**cct-4 (T-complex protein 1 subunit delta) in Caenorhabditis elegans [P47208]**

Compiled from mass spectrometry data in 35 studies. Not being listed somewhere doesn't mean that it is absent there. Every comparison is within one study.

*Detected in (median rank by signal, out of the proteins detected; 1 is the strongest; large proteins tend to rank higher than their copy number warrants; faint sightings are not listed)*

embryo; no. 110 of 1900 (1 study)
whole animal; no. 190 of 4300 (5 studies, 120 to 320)
gonad; no. 180 of 2500 (1 study)
larva; no. 230 of 3300 (1 study)
young adult; no. 220 of 3000 (4 studies, 100 to 480)
whole body; no. 300 of 4900 (10 studies, middle half 220 to 350)
L4 larva; no. 280 of 3800 (2 studies, 220 to 340)
dauer larva; no. 300 of 3100 (1 study)
whole organism; no. 390 of 4100 (6 studies, 180 to 780)
germline; no. 180 of 720 (1 study)
gravid adult; no. 440 of 3400 (1 study)
whole worm; no. 340 of 1400 (1 study)
adult worm; no. 450 of 2100 (1 study)
intestine; no. 520 of 2100 (1 study)

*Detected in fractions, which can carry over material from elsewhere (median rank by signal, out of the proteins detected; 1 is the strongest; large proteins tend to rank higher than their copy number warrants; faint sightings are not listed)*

whole animal, insoluble fraction; no. 230 of 3900 (1 study)
whole-animal lysate, soluble fraction; no. 270 of 4000 (1 study)
L4 larva, mitochondria; no. 360 of 5900 (1 study)
whole-animal lysate, insoluble fraction; no. 290 of 2700 (1 study)
whole animal, polysomes; no. 310 of 2900 (1 study)

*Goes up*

insoluble fraction of lysate from non-synchronized hsp-17 deletion Caenorhabditis elegans heated at 37 °C; added Sip1 vs no added chaperone: 1.9× (n=4)

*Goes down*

single whole adult Caenorhabditis elegans worms; adult day 10 vs adult day 1: 1.6× (n=10)
single whole adult Caenorhabditis elegans worms; adult day 5 vs adult day 1: 1.7× (n=11)
insoluble protein aggregates from Caenorhabditis elegans; day 6 vs day 0, wild type: 1.6× (n=3)
whole adult C. elegans worms; day 15 vs day 1 of adulthood, wild type: 1.8× (n=4)

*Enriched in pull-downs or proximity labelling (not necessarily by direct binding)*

immunoprecipitates from wild-type Caenorhabditis elegans at day 5 of adulthood; anti-Lys48-linked polyubiquitin IP vs anti-FLAG control IP: 12× (n=3)

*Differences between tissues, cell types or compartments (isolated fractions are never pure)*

Caenorhabditis elegans; gonad vs intestine, single-worm tissue: 3.3× higher (n=6)
Caenorhabditis elegans; gonad vs intestine, tissue pooled from five worms: 2.5× higher (n=4)
Caenorhabditis elegans; gonad vs intestine: 3.7× higher (n=3)